# Protein abundance in the nuclear fraction of human MDA-MB-231 breast cancer cells on transwell filters [1-231 of 4623]

MDA-MB-231 breast cancer cells on collagen-coated 3 µm pore transwell filters were kept with pores closed or open, and open pores permit protrusion formation. Light SILAC-labelled cells were pulsed for 4 hours with medium or heavy amino acids, and the two lysates were combined before serial solubilization into cytosolic, membrane and nuclear fractions. Abundance in the nuclear fraction is estimated by iBAQ and includes both pre-existing and newly synthesized protein.

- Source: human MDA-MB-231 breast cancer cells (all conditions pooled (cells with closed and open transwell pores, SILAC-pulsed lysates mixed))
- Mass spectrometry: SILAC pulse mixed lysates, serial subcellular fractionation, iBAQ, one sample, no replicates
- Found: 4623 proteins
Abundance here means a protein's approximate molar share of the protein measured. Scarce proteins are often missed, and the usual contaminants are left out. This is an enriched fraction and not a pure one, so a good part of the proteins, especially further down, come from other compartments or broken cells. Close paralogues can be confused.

| gene name | protein | share (ppm) | usual location |
| --- | --- | --- | --- |
| H4C1 | Histone H4 | 140000 | nucleus and chromosome |
| H3C15 | Histone H3.2 | 91000 | nucleus and chromosome |
| H2BC9/H2BC18 | Histone H2B type 1-H | 91000 | nucleus and chromosome |
| H2AC14/H2AC12/H2AJ/… | Histone H2A type 1-J | 75000 | nucleus and chromosome |
| VIM | Vimentin | 39000 | cytoplasm and cytoskeleton |
| ACTB | Actin, cytoplasmic 1 | 28000 | cytoplasm and cytoskeleton |
| H1-4/H1-3 | Histone H1.4 | 24000 | nucleus and chromosome |
| H2AC6 | Histone H2A type 1-C | 13000 | nucleus and chromosome |
| TUBB | Tubulin beta chain | 9800 | cytoplasm and cytoskeleton |
| EEF1A1/EEF1A1P5 | Elongation factor 1-alpha 1 | 8900 | cytoplasm and nucleus |
| TUBA1B | Tubulin alpha-1B chain | 8800 | cytoplasm and cytoskeleton |
| NPM1 | Nucleophosmin | 8500 | nucleus and nucleolus |
| HMGA1 | High mobility group protein HMG-I/HMG-Y | 6900 | nucleus and chromosome |
| ANXA2/ANXA2P2 | Annexin A2 | 6500 | secreted and extracellular space |
| HNRNPA2B1 | Heterogeneous nuclear ribonucleoproteins A2/B1 | 6300 | nucleus and nucleoplasm |
| HNRNPA1 | Heterogeneous nuclear ribonucleoprotein A1 | 6100 | nucleus and cytoplasm |
| LMNA | Prelamin-A/C | 6100 | nucleus and nucleoplasm |
| H3-7 | Histone H3-7 | 5800 | nucleus and chromosome |
| HSP90AB1 | Heat shock protein HSP 90-beta | 5400 | cytoplasm and melanosome |
| H1-2 | Histone H1.2 | 5100 | nucleus and chromosome |
| HMGN2 | Non-histone chromosomal protein HMG-17 | 4700 | nucleus and cytoplasm |
| HNRNPC | Heterogeneous nuclear ribonucleoproteins C1/C2 | 4500 | nucleus |
| SRSF3 | Serine/arginine-rich splicing factor 3 | 4300 | nucleus and cytoplasm |
| H2BC17 | Histone H2B type 1-O | 4300 | nucleus and chromosome |
| KRT8 | Keratin, type II cytoskeletal 8 | 4300 | cytoplasm and nucleus |
| KRT18 | Keratin, type I cytoskeletal 18 | 4300 | nucleus and cytoplasm |
| H2AZ2/H2AZ1 | Histone H2A.V | 4100 | nucleus and chromosome |
| HNRNPD | Heterogeneous nuclear ribonucleoprotein D0 | 3800 | nucleus and cytoplasm |
| HNRNPK | Heterogeneous nuclear ribonucleoprotein K | 3100 | cytoplasm and nucleus |
| MACROH2A1 | Core histone macro-H2A.1 | 2800 | nucleus and chromosome |
| HNRNPU | Heterogeneous nuclear ribonucleoprotein U | 2800 | nucleus and chromosome |
| LGALS1 | Galectin-1 | 2700 | secreted and extracellular space |
| RPS27A | Ubiquitin-ribosomal protein eS31 fusion protein | 2700 | cytoplasm and nucleus |
| HSPA8 | Heat shock cognate 71 kDa protein | 2700 | cytoplasm and melanosome |
| SRSF1 | Serine/arginine-rich splicing factor 1 | 2500 | cytoplasm and nucleus |
| NONO | Non-POU domain-containing octamer-binding protein | 2400 | nucleus and nucleolus |
| H1-0 | Histone H1.0 | 2200 | nucleus and chromosome |
| HNRNPA3 | Heterogeneous nuclear ribonucleoprotein A3 | 2200 | nucleus |
| SUMO2 | Small ubiquitin-related modifier 2 | 2200 | nucleus and pml body |
| ERH | Enhancer of rudimentary homolog | 2100 | nucleus |
| RPL22 | Large ribosomal subunit protein eL22 | 2000 | cytoplasm |
| RPL7A | Large ribosomal subunit protein eL8 | 2000 | cytoplasm |
| SLC25A5 | ADP/ATP translocase 2 | 2000 | mitochondrion and membrane |
| HNRNPH1 | Heterogeneous nuclear ribonucleoprotein H | 1900 | nucleus and nucleoplasm |
| MYL6 | Myosin light polypeptide 6 | 1800 |  |
| PLEC | Plectin | 1800 | cytoplasm and cytoskeleton |
| KRT7 | Keratin, type II cytoskeletal 7 | 1800 | cytoplasm |
| PCBP1 | Poly(rC)-binding protein 1 | 1800 | nucleus and cytoplasm |
| EIF4A1 | Eukaryotic initiation factor 4A-I | 1800 | cytoplasm and perinuclear region |
| RPL35 | Large ribosomal subunit protein uL29 | 1800 | cytoplasm |
| TRA2B | Transformer-2 protein homolog beta | 1800 | nucleus |
| SNRPF | Small nuclear ribonucleoprotein F | 1800 | cytoplasm and cytosol |
| RPL18 | Large ribosomal subunit protein eL18 | 1800 | cytoplasm and cytosol |
| RPLP1 | Large ribosomal subunit protein P1 | 1700 |  |
| RPL13 | Large ribosomal subunit protein eL13 | 1700 | cytoplasm |
| HNRNPM | Heterogeneous nuclear ribonucleoprotein M | 1700 | nucleus and nucleolus |
| RPL23A | Large ribosomal subunit protein uL23 | 1700 | cytoplasm and nucleus |
| SRSF7 | Serine/arginine-rich splicing factor 7 | 1700 | nucleus and cytoplasm |
| SFPQ | Splicing factor, proline- and glutamine-rich | 1700 | nucleus and cytoplasm |
| YWHAZ | 14-3-3 protein zeta/delta | 1600 | cytoplasm and melanosome |
| RBMX | RNA-binding motif protein, X chromosome | 1600 | nucleus |
| MYH9 | Myosin-9 | 1600 | cytoplasm and cytoskeleton |
| KHSRP | Far upstream element-binding protein 2 | 1600 | nucleus and cytoplasm |
| SNRPD3 | Small nuclear ribonucleoprotein Sm D3 | 1600 | cytoplasm and cytosol |
| RPS14 | Small ribosomal subunit protein uS11 | 1600 | cytoplasm and nucleus |
| RPLP2 | Large ribosomal subunit protein P2 | 1600 |  |
| KRT19 | Keratin, type I cytoskeletal 19 | 1500 |  |
| RPL12 | Large ribosomal subunit protein uL11 | 1500 | cytoplasm |
| PTBP1 | Polypyrimidine tract-binding protein 1 | 1500 | nucleus |
| RPL14 | Large ribosomal subunit protein eL14 | 1500 | cytoplasm |
| SNRPG/SNRPGP15 | Small nuclear ribonucleoprotein G | 1400 | cytoplasm and cytosol |
| RPL29 | Large ribosomal subunit protein eL29 | 1400 | cytoplasm |
| SSBP1 | Single-stranded DNA-binding protein, mitochondrial | 1400 | mitochondrion |
| RPL6 | Large ribosomal subunit protein eL6 | 1400 | cytoplasm and cytosol |
| DDX39B | Spliceosome RNA helicase DDX39B | 1400 | nucleus and cytoplasm |
| ILF2 | Interleukin enhancer-binding factor 2 | 1300 | nucleus and nucleolus |
| HNRNPL | Heterogeneous nuclear ribonucleoprotein L | 1300 | nucleus and nucleoplasm |
| RPS27 | Small ribosomal subunit protein eS27 | 1300 | cytoplasm and nucleus |
| TPM3 | Tropomyosin alpha-3 chain | 1300 | cytoplasm and cytoskeleton |
| RPL7 | Large ribosomal subunit protein uL30 | 1300 | cytoplasm |
| HMGN4 | High mobility group nucleosome-binding domain-containing protein 4 | 1300 | nucleus |
| ALYREF | THO complex subunit 4 | 1300 | nucleus and cytoplasm |
| RPL36 | Large ribosomal subunit protein eL36 | 1300 | cytoplasm and cytosol |
| RPLP0/RPLP0P6 | Large ribosomal subunit protein uL10 | 1200 | nucleus and cytoplasm |
| RPL10A | Large ribosomal subunit protein uL1 | 1200 | cytoplasm |
| DDX5 | Probable ATP-dependent RNA helicase DDX5 | 1200 | nucleus and nucleolus |
| RPL8 | Large ribosomal subunit protein uL2 | 1200 | cytoplasm |
| RPL30 | Large ribosomal subunit protein eL30 | 1200 | cytoplasm |
| RPL27 | Large ribosomal subunit protein eL27 | 1200 | cytoplasm and cytosol |
| YWHAE | 14-3-3 protein epsilon | 1200 | nucleus and cytoplasm |
| TUBB4B | Tubulin beta-4B chain | 1200 | cytoplasm and cytoskeleton |
| HSP90AA1 | Heat shock protein HSP 90-alpha | 1200 | nucleus and cytoplasm |
| SARNP | SAP domain-containing ribonucleoprotein | 1100 | nucleus |
| HNRNPAB | Heterogeneous nuclear ribonucleoprotein A/B | 1100 | nucleus and cytoplasm |
| LMNB2 | Lamin-B2 | 1100 | nucleus |
| CFL1 | Cofilin-1 | 1100 | nucleus and cytoplasm |
| PPIB | Peptidyl-prolyl cis-trans isomerase B | 1100 | virion and endoplasmic reticulum |
| LMNB1 | Lamin-B1 | 1100 | nucleus |
| PRPF19 | Pre-mRNA-processing factor 19 | 1100 | nucleus and nucleoplasm |
| RALY | RNA-binding protein Raly | 1100 | nucleus |
| RPS20 | Small ribosomal subunit protein uS10 | 1100 | cytoplasm |
| PUM1 | Pumilio homolog 1 | 1100 | cytoplasm and p-body |
| HNRNPR | Heterogeneous nuclear ribonucleoprotein R | 1100 | nucleus and microsome |
| SNRPD1 | Small nuclear ribonucleoprotein Sm D1 | 1100 | cytoplasm and cytosol |
| RPL4 | Large ribosomal subunit protein uL4 | 1100 | cytoplasm |
| FUS | RNA-binding protein FUS | 1000 | nucleus |
| RPS8 | Small ribosomal subunit protein eS8 | 1000 | cytoplasm and membrane |
| KHDRBS1 | KH domain-containing, RNA-binding, signal transduction-associated protein 1 | 1000 | nucleus and cytoplasm |
| S100A6 | Protein S100-A6 | 1000 | nucleus and cytoplasm |
| RPS25 | Small ribosomal subunit protein eS25 | 990 | cytoplasm |
| GAPDH | Glyceraldehyde-3-phosphate dehydrogenase | 990 | cytoplasm and cytosol |
| RPL36AL | Ribosomal protein eL42-like | 980 | cytoplasm |
| CAVIN1 | Caveolae-associated protein 1 | 960 | membrane and caveola |
| PHB1 | Prohibitin 1 | 940 | mitochondrion and nucleus |
| BANF1 | Barrier-to-autointegration factor | 930 | nucleus and chromosome |
| RPL11 | Large ribosomal subunit protein uL5 | 910 | nucleus and nucleolus |
| NCL | Nucleolin | 900 | nucleus and nucleolus |
| HMGN1 | Non-histone chromosomal protein HMG-14 | 900 | nucleus and cytoplasm |
| HLA-A | HLA class I histocompatibility antigen, A alpha chain | 900 | cell membrane and endoplasmic reticulum |
| RPS28 | Small ribosomal subunit protein eS28 | 900 | cytoplasm and cytosol |
| MATR3 | Matrin-3 | 890 | nucleus |
| CALM2 | Calmodulin | 890 |  |
| SNRPD2 | Small nuclear ribonucleoprotein Sm D2 | 880 | cytoplasm and cytosol |
| RPL10 | Large ribosomal subunit protein uL16 | 880 | cytoplasm |
| SNRNP70 | U1 small nuclear ribonucleoprotein 70 kDa | 880 | nucleus and nucleoplasm |
| RPL13A | Large ribosomal subunit protein uL13 | 880 | cytoplasm |
| MYL12A/MYL12B | Myosin regulatory light chain 12A | 860 |  |
| RBM3 | RNA-binding protein 3 | 860 | nucleus and cytoplasm |
| HNRNPDL | Heterogeneous nuclear ribonucleoprotein D-like | 850 | nucleus and cytoplasm |
| RPS13 | Small ribosomal subunit protein uS15 | 840 | cytoplasm and nucleus |
| RPL31 | Large ribosomal subunit protein eL31 | 840 | cytoplasm |
| CAPG | Macrophage-capping protein | 840 | nucleus and cytoplasm |
| MDH2 | Malate dehydrogenase, mitochondrial | 840 | mitochondrion |
| ILF3 | Interleukin enhancer-binding factor 3 | 840 | nucleus and nucleolus |
| RPS7 | Small ribosomal subunit protein eS7 | 830 | cytoplasm and cytoskeleton |
| RPL5 | Large ribosomal subunit protein uL18 | 820 | cytoplasm and nucleus |
| SRSF6 | Serine/arginine-rich splicing factor 6 | 820 | nucleus |
| MSN | Moesin | 810 | cell membrane and cytoplasm |
| PABPN1/BCL2L2 | Polyadenylate-binding protein 2 | 810 | nucleus and cytoplasm |
| CCT3 | T-complex protein 1 subunit gamma | 800 | cytoplasm |
| RPL23 | Large ribosomal subunit protein uL14 | 800 | cytoplasm |
| PHB2 | Prohibitin-2 | 800 | mitochondrion and cytoplasm |
| TMPO | Lamina-associated polypeptide 2, isoform alpha | 790 | nucleus and chromosome |
| KPNB1 | Importin subunit beta-1 | 780 | cytoplasm and nucleus |
| SNU13 | NHP2-like protein 1 | 780 | nucleus and nucleolus |
| RPL38 | Large ribosomal subunit protein eL38 | 770 | cytoplasm |
| RPS11 | Small ribosomal subunit protein uS17 | 770 | cytoplasm and nucleus |
| SEPTIN2 | Septin-2 | 770 | cytoplasm and cytoskeleton |
| HSPA5 | Endoplasmic reticulum chaperone BiP | 770 | endoplasmic reticulum and melanosome |
| RPL3 | Large ribosomal subunit protein uL3 | 760 | nucleus and nucleolus |
| GLUD1/GLUD2 | Glutamate dehydrogenase 1, mitochondrial | 760 | mitochondrion and endoplasmic reticulum |
| CCT4 | T-complex protein 1 subunit delta | 760 | cytoplasm and melanosome |
| DHX9 | ATP-dependent RNA helicase A | 760 | nucleus and nucleoplasm |
| XRCC6 | X-ray repair cross-complementing protein 6 | 760 | nucleus and chromosome |
| ACTN4 | Alpha-actinin-4 | 750 | nucleus and cytoplasm |
| CAV1 | Caveolin-1 | 750 | Golgi and cell membrane |
| SNRPE | Small nuclear ribonucleoprotein E | 750 | cytoplasm and cytosol |
| CCT8 | T-complex protein 1 subunit theta | 750 | cytoplasm and cytoskeleton |
| SRSF10 | Serine/arginine-rich splicing factor 10 | 750 | nucleus and cytoplasm |
| RAN | GTP-binding nuclear protein Ran | 740 | nucleus and cytoplasm |
| RPL34 | Large ribosomal subunit protein eL34 | 720 | cytoplasm and cytosol |
| CORO1C | Coronin-1C | 720 | cell membrane and cell projection |
| RPL19 | Large ribosomal subunit protein eL19 | 720 | cytoplasm |
| TCP1 | T-complex protein 1 subunit alpha | 710 | cytoplasm and cytosol |
| CCT2 | T-complex protein 1 subunit beta | 700 | cytoplasm |
| CHCHD3 | MICOS complex subunit MIC19 | 700 | mitochondrion and cytoplasm |
| EEF1G | Elongation factor 1-gamma | 700 |  |
| HMGB2 | High mobility group protein B2 | 690 | nucleus and chromosome |
| SRSF9 | Serine/arginine-rich splicing factor 9 | 670 | nucleus |
| EHD1 | EH domain-containing protein 1 | 670 | recycling endosome membrane and early endosome membrane |
| SEPTIN9 | Septin-9 | 660 | cytoplasm and cytoskeleton |
| RNH1 | Ribonuclease inhibitor | 660 | cytoplasm and nucleus |
| CCT6A | T-complex protein 1 subunit zeta | 660 | cytoplasm |
| TLN1 | Talin-1 | 660 | cell projection and ruffle membrane |
| RPS3A | Small ribosomal subunit protein eS1 | 640 | cytoplasm and nucleus |
| RPL27A | Large ribosomal subunit protein uL15 | 640 | cytoplasm |
| RAC2 | Ras-related C3 botulinum toxin substrate 2 | 640 | cytoplasm |
| PARP1 | Poly [ADP-ribose] polymerase 1 | 630 | chromosome and nucleus |
| YBX1 | Y-box-binding protein 1 | 630 | cytoplasm and nucleus |
| RPS5 | Small ribosomal subunit protein uS7 | 630 | cytoplasm and nucleus |
| RPS26/RPS26P11 | Small ribosomal subunit protein eS26 | 620 | cytoplasm and cytosol |
| CACYBP | Calcyclin-binding protein | 610 | nucleus and cytoplasm |
| CCT7 | T-complex protein 1 subunit eta | 610 | cytoplasm |
| EIF4A3 | Eukaryotic initiation factor 4A-III | 610 | nucleus and cytoplasm |
| HNRNPH3 | Heterogeneous nuclear ribonucleoprotein H3 | 600 | nucleus |
| RPL9 | Large ribosomal subunit protein uL6 | 600 | cytoplasm |
| S100A10 | Protein S100-A10 | 590 |  |
| CKAP4 | Cytoskeleton-associated protein 4 | 590 | endoplasmic reticulum and cell membrane |
| FBL | rRNA 2'-O-methyltransferase fibrillarin | 590 | nucleus and nucleolus |
| DEK | Protein DEK | 590 | nucleus |
| TRIM28 | Transcription intermediary factor 1-beta | 580 | nucleus |
| HNRNPA0 | Heterogeneous nuclear ribonucleoprotein A0 | 580 | nucleus |
| TMA7 | Translation machinery-associated protein 7 | 580 |  |
| CAPZA1 | F-actin-capping protein subunit alpha-1 | 580 | cytoplasm and cytoskeleton |
| RPL18A | Large ribosomal subunit protein eL20 | 580 | cytoplasm |
| SRP14 | Signal recognition particle 14 kDa protein | 570 | cytoplasm |
| SUMO1 | Small ubiquitin-related modifier 1 | 560 | nucleus and cytoplasm |
| TRA2A | Transformer-2 protein homolog alpha | 550 | nucleus |
| PPIA | Peptidyl-prolyl cis-trans isomerase A | 550 | cytoplasm and secreted |
| DDX21 | Nucleolar RNA helicase 2 | 540 | nucleus and nucleolus |
| DYNC1I2 | Cytoplasmic dynein 1 intermediate chain 2 | 540 | cytoplasm and cytoskeleton |
| CBX3 | Chromobox protein homolog 3 | 540 | nucleus |
| RPL15 | Large ribosomal subunit protein eL15 | 540 | cytoplasm |
| AHNAK | Neuroblast differentiation-associated protein AHNAK | 530 | nucleus |
| IMMT | MICOS complex subunit MIC60 | 530 | mitochondrion |
| TOP1 | DNA topoisomerase 1 | 520 | nucleus and nucleolus |
| SEPTIN7 | Septin-7 | 520 | cytoplasm and chromosome |
| RCC1 | Regulator of chromosome condensation | 520 | nucleus and chromosome |
| RBBP7 | Histone-binding protein RBBP7 | 520 | nucleus |
| RPL26 | Large ribosomal subunit protein uL24 | 520 | cytoplasm |
| CCT5 | T-complex protein 1 subunit epsilon | 510 | cytoplasm and cytoskeleton |
| NOP56 | Nucleolar protein 56 | 510 | nucleus and nucleolus |
| HNRNPF | Heterogeneous nuclear ribonucleoprotein F | 510 | nucleus and nucleoplasm |
| SEPTIN11 | Septin-11 | 510 | cytoplasm and cytoskeleton |
| YWHAB | 14-3-3 protein beta/alpha | 500 | cytoplasm and melanosome |
| EEF1D | Elongation factor 1-delta | 500 | nucleus |
| RPL17 | Large ribosomal subunit protein uL22 | 500 | cytoplasm |
| SF3B2 | Splicing factor 3B subunit 2 | 490 | nucleus |
| PRDX1 | Peroxiredoxin-1 | 490 | cytoplasm and melanosome |
| DDX17 | Probable ATP-dependent RNA helicase DDX17 | 490 | nucleus and nucleolus |
| YWHAQ | 14-3-3 protein theta | 480 | cytoplasm |
| LSM3 | U6 snRNA-associated Sm-like protein LSm3 | 480 | nucleus |
| RPS6 | Small ribosomal subunit protein eS6 | 480 | cytoplasm and nucleus |
| RSL1D1 | Ribosomal L1 domain-containing protein 1 | 480 | nucleus and nucleolus |
| LRRC59 | Leucine-rich repeat-containing protein 59 | 470 | microsome membrane and endoplasmic reticulum |
| PKM | Pyruvate kinase PKM | 470 | cytoplasm and nucleus |
| ELAVL1 | ELAV-like protein 1 | 470 | cytoplasm and nucleus |
| DYNLL1 | Dynein light chain 1, cytoplasmic | 470 | cytoplasm and cytoskeleton |
| RPS19 | Small ribosomal subunit protein eS19 | 460 | cytoplasm and nucleus |
| SLC25A3 | Solute carrier family 25 member 3 | 460 | mitochondrion |
| CIRBP | Cold-inducible RNA-binding protein | 460 | nucleus and nucleoplasm |

Core and linker histones dominate, followed by hnRNPs, splicing factors, nucleophosmin and lamin A/C. Vimentin, plectin and keratins 8, 18 and 7 also rank high, probably because insoluble cytoskeletal filaments end up in this last solubilized fraction.